**Plasmodium falciparum CBP1 – CX3CL1-binding protein 1**

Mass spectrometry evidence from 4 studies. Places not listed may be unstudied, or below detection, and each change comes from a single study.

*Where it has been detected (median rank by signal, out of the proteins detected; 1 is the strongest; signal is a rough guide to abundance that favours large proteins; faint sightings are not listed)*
• cultured cells  rank 470 of 3800 (2 studies, 340 to 600)
• gametocytes  rank 570 of 4300 (1 study)
• asexual blood stage (Plasmodium falciparum with Homo sapiens)  rank 680 of 5900 (1 study)
• ookinetes  rank 850 of 1400 (1 study)